== Bos taurus Proteasome activator complex subunit 1 (PSME1) ==

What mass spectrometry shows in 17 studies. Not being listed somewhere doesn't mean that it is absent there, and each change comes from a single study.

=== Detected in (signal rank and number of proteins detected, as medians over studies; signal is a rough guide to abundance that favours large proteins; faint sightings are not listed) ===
- testis | no. 110 of 4400 (1 study)
- anterior pituitary | no. 320 of 3800 (1 study)
- arcuate nucleus | no. 360 of 4300 (1 study)
- endometrial epithelial cells | no. 260 of 1700 (1 study)
- kidney | no. 510 of 5200 (1 study)
- granulosa cells | no. 530 of 4100 (1 study)
- MDBK cells (Bos taurus with Caprine alphaherpesvirus 1) | no. 470 of 3100 (1 study)
- rumen epithelium | no. 550 of 3000 (1 study)
- MDBK cells | no. 610 of 3100 (1 study)
- cumulus cells | no. 500 of 2100 (1 study)
- corpus luteum | no. 470 of 1700 (1 study)
- myoblasts | no. 790 of 4800 (1 study)
- submandibular gland | no. 790 of 3100 (1 study)
- skeletal muscle | no. 560 of 940 (1 study)
- milk somatic cells | no. 780 of 1500 (1 study)

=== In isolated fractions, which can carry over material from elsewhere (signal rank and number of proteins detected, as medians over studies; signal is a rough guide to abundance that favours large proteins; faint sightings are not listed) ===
- uterine fluid, extracellular vesicles | no. 270 of 2100 (1 study)

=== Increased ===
- corpus luteum of German Fleckvieh dairy cows | estrous cycle day 8-12 vs day 5-7 | 2× (n=8)

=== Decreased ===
- small extracellular vesicles isolated by ultracentrifugation from foetal bovine serum | heat inactivation after EV depletion vs heat inactivation before EV depletion | 1.6× (n=3)

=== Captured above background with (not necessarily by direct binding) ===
- immunoprecipitates from bovine testis | MCP21 (anti-alpha2) pull-down vs OX8 control antibody pull-down | 14× (n=4)